# Caenorhabditis elegans hcp-2, HoloCentric chromosome binding Protein [Q22257]

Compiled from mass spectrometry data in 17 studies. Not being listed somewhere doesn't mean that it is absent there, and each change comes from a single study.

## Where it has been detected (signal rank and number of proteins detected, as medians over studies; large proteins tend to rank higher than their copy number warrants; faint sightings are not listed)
  young adult	rank 1200 of 5200 (2 studies, 870 to 1500)
  gonad	rank 1300 of 2700 (1 study)
  whole organism	rank 1700 of 3800 (7 studies, 500 to 2900)
  embryo	rank 1200 of 1900 (1 study)
  whole animal	rank 2100 of 5000 (3 studies, 2000 to 3200)

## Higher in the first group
  adult day 10 vs adult day 5, in single whole adult Caenorhabditis elegans worms: 2.1x (n=10)
  day 5 vs day 1 of adulthood, wild type, in whole adult C. elegans worms: 2.5x (n=4)
  day 15 vs day 1 of adulthood, wild type, in whole adult C. elegans worms: 3.4x (n=4)
  200 µg/mL silica nanoparticles vs water mock control, in whole 4-day-old adult Caenorhabditis elegans EG1285 unc-47p::GFP GABAergic reporter worms: 2.1x (n=6)

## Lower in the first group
  added Hsp17 vs no added chaperone, in soluble fraction of lysate from non-synchronized hsp-17 deletion Caenorhabditis elegans heated at 37 °C: 1.5x (n=4)
  daf-2(e1370) vs wild type, both at day 15 of adulthood, in whole adult C. elegans worms: 1.8x (n=4)

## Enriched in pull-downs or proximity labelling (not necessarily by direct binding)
  TurboID::PRG-1 pull-down vs TurboID::PIE-1 3'UTR control, in TurboID proximity-labelling pull-downs from adult Caenorhabditis elegans: 2.9x (n=3)
  TurboID::NPP-14 pull-down vs TurboID::PIE-1 3'UTR control, in TurboID proximity-labelling pull-downs from adult Caenorhabditis elegans: 2.8x (n=3)

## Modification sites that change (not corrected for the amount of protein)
  K1028 ubiquitination (diGly remnant on lysine) (Q22257): rpn-6 RNAi vs empty-vector RNAi, in whole day-5 adult Caenorhabditis elegans worms: 1.8x higher (n=3)